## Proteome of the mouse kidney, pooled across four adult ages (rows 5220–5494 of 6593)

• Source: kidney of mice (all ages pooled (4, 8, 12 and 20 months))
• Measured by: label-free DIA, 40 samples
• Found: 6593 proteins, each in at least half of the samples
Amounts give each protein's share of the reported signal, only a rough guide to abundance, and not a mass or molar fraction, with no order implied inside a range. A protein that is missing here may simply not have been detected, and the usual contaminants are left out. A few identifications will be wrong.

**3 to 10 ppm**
Gene,Protein id
Abhd17c,Q8VCV1
Abitram,Q80ZQ9
Acbd6,Q9D061
Acsl3,Q9CZW4
Adgrl1,Q80TR1
Adgrl2,Q8JZZ7
Agap3,Q8VHH5
Aldh18a1,Q9Z110
Ankhd1,E9PUR0
Anxa9,Q9JHQ0
Arhgap21,Q6DFV3
Arhgef18,Q6P9R4
Arhgef5,E9Q7D5
Arid1a,A2BH40
Arih2,Q9Z1K6
Atp11b,Q6DFW5
Atp23,G3UW46
B4gat1,Q8BWP8
Baiap2l1,Q9DBJ3
Bod1l,E9Q6J5
Btaf1,E9QAE3
Calcoco1,Q8CGU1
Casp1,P29452
Cc2d1b,Q8BRN9
Cdh11,P55288
Cdh2,P15116
Chgb,P16014
Cldn3,Q9Z0G9
Clec3b,P43025
Crebbp,P45481
Cst6,Q9D1B1
Cxcl12,P40224
Cyct,P00015
Cyp2d12,Q8BVD2
Cyp2f2,P33267
Dapk3,O54784
Ddhd2,Q80Y98
Ddr1,Q03146
Dmac2,Q9D7K5
Dnajc16,Q80TN4
Dsg2,O55111
Dync2h1,Q45VK7
Elmod2,Q8BGF6
Enpp4,Q8BTJ4
Epg5,Q80TA9
Fam120b,Q6RI63
Fbn2,Q61555
Fibp,Q9JI19
Fkbp11,Q9D1M7
Fryl,F8VQ05
Gbp6,A0A0G2JDV3
Get1,Q8K0D7
Ggcx,Q9QYC7
Ggt5,Q9Z2A9
Golt1b,Q9CR60
Gpld1,O70362
Gpr180,Q8BPS4
Grwd1,Q810D6
Gtf2f2,Q8R0A0
Gtf3c1,Q8K284
Hs2st1,Q8R3H7
Hyal2,O35632
Ifih1,Q8R5F7
Ighv1-18,A0A0A6YXN4
Ighv6-3,A0A075B5T2
Igkv8-19,A0A140T8M4
Igkv9-120,P01639
Il16,O54824
Itgam,P05555
Itgb6,Q9Z0T9
Iws1,Q8C1D8
Kifap3,P70188
Klkb1,P26262
Lama4,P97927
Lig3,P97386
Lmod1,Q8BVA4
Lsm14a,Q8K2F8
Map4k3,Q99JP0
Mapk12,O08911
Marchf6,Q6ZQ89
Mcrip1,Q3UGS4
Mettl16,Q9CQG2
Mfap4,Q9D1H9
Mkrn2,Q9ERV1
Mre11,Q61216
Mrm2,Q9CPY0
Msh6,P54276
Myoz3,Q8R4E4
Nek8,Q91ZR4
Nelfa,Q8BG30
Nhsl3,A2A7S8
Nubp1,Q9R060
Nvl,Q9DBY8
Osbpl10,S4R1M9
Osbpl5,Q9ER64
Otud4,B2RRE7
Pank2,Q7M753
Parg,O88622
Parn,Q8VDG3
Parvb,Q9ES46
Pbrm1,Q8BSQ9
Pcif1,P59114
Pcnx3,Q8VI59
Pdzd8,B9EJ80
Pet100,P0DJE0
Phaf1,Q922R1
Pip4k2a,O70172
Plcg1,Q62077
Plekha2,Q9ERS5
Pmvk,Q9D1G2
Ppp3r1,Q63810
Ptgfrn,Q9WV91
Qtrt2,B8ZXI1
Rab2b,P59279
Rabep1,O35551
Raf1,Q99N57
Rap2c,Q8BU31
Rbfox2/Rbfox1,Q8BP71
Rbm7,Q9CQT2
Rbmxl1,Q91VM5
Retreg3,Q9CQV4
Rgs10,Q9CQE5
Rhbdd2,Q8VEK2
Rmc1,Q8VC42
Rnf149,Q3U2C5
Rnf170,Q8CBG9
Rnf20,Q5DTM8
Rnf214,Q8BFU3
Rpf2,Q9JJ80
Rrs1,Q9CYH6
S100a8,P27005
Scyl3,Q9DBQ7
Sdhaf4,Q8BTE0
Sec22a,Q8BH47
Shank2,A0A1L1SQP7
Shroom2,A2ALU4
Shtn1,Q8K2Q9
Sidt2,Q8CIF6
Skt,A2AQ25
Slc25a26,Q5U680
Slc39a11,Q8BWY7
Stk16,O88697
Sytl4,Q9R0Q1
Tbc1d10b,Q8BHL3
Tbce,Q8CIV8
Tbl3,Q8C4J7
Tgfbrap1,Q3UR70
Thnsl1,Q8BH55
Thoc5,Q8BKT7
Tm2d2,Q8R0I4
Tmem192,Q9CXT7
Tmf1,B9EKI3
Toe1,Q9D2E2
Tox4,Q8BU11
Ttc27,Q8CD92
Tut7,Q5BLK4
Txlng,Q8BHN1
Txndc15,Q6P6J9
Tyw3,Q8BSA9
Ube2f,Q9CY34
Vamp4,O70480
Vcam1,P29533
Vps37c,Q8R105
Vps39,Q8R5L3
Wbp11,Q923D5
Wdr26,Q8C6G8
Wdr6,Q99ME2
Wdsub1,Q9D0I6
Wrnip1,Q91XU0
Xpo4,Q9ESJ0
Zc3h11a,Q6NZF1
Zfyve19,Q9DAZ9

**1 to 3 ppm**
Gene,Accession
2700097O09Rik,Q6PGK3
Ag2,Q3UPL5
Ak6,Q8VCP8
Amy2a5,P00688
Arf2,Q8BSL7
Arhgef6,Q8K4I3
Ascc1,Q9D8Z1
Ascc2,Q91WR3
Baiap2l2,Q80Y61
Bcas3,Q8CCN5
Bltp2,Q5SYL3
Calcrl,Q9R1W5
Castor2,Q8CAB8
Cct6b,Q61390
Cdc123,Q8CII2
Cdv3,Q4VAA2
Cetn3,O35648
Cfap418,Q3UJP5
Chlsn,Q9CXL3
Clic3,Q9D7P7
Defa20,Q45VN2
Dlgap4,B1AZP2
Dmap1,Q9JI44
Dym,Q8CHY3
Edem3,Q2HXL6
Epn2,Q8CHU3
Eps8l1,Q8R5F8
Eral1,Q9CZU4
Eva1b,Q8K2Y3
Exosc1,Q9DAA6
Fam149b1,Q6NSV7
Fbxo21,Q8VDH1
Fgd4,Q91ZT5
Fhip2a,Q8CDM8
Grk5,Q8VEB1
Grk6,O70293
Heatr3,Q8BQM4
Ighv2-9-1,A0A075B697
Ighv9-3,A0A0B4J1J5
Igkv2-109,A0A075B5K6
Kat7,Q5SVQ0
Kpna2,P52293
Map1b,P14873
Meak7,Q8K0P3
Mta3,Q924K8
Mto1,Q923Z3
Mtrf1,Q8K126
Mycbp2,Q7TPH6
Myl6b,Q8CI43
Ncdn,Q9Z0E0
Nfkb2,Q9WTK5
Npm3,Q9CPP0
Nudt13,Q8JZU0
Nup35,Q8R4R6
Oxld1,Q9CR10
Pcnp,Q6P8I4
Pdlim4,P70271
Phactr2,B1AVN9
Piezo1,E2JF22
Pllp,Q9DCU2
Plod2,Q9R0B9
Prkn,Q9WVS6
Prss8,Q9ESD1
Rab23,P35288
Rbl2,Q64700
Rbm26,Q6NZN0
Rce1,P57791
Reg3g,O09049
Retnlg,Q8K426
Ric8a,Q3TIR3
Rmnd5a,Q80YQ8
Rnf40,Q3U319
Rpp25l,Q99JH1
S1pr1,O08530
Scn1b,P97952
Scoc,Q78YZ6
Serpina6,Q06770
Sgsh,Q9EQ08
Sh3kbp1,Q8R550
Slc26a11,Q80ZD3
Slc35d1,A2AKQ0
Srd5a3,Q9WUP4
Stxbp5,Q8K400
Sugp1,Q8CH02
Szrd1,Q6NXN1
Tead1/Tead3,P30051
Tmem129,Q8K304
Tmem260,Q8BMD6
Tom1l1,Q923U0
Tppp3,Q9CRB6
Twsg1,Q9EP52
Ube2g1,P62254
Ubr2,Q6WKZ8
Ubr3,Q5U430
Ugt1a1,Q63886
Upk1a,Q9D132
Vasn,Q9CZT5
Vma22,Q8VE99
Wdr12,Q9JJA4
Ypel5,P62700
Zc3h13,E9Q784
Zmat2,Q9CPW7
Zyg11b,Q3UFS0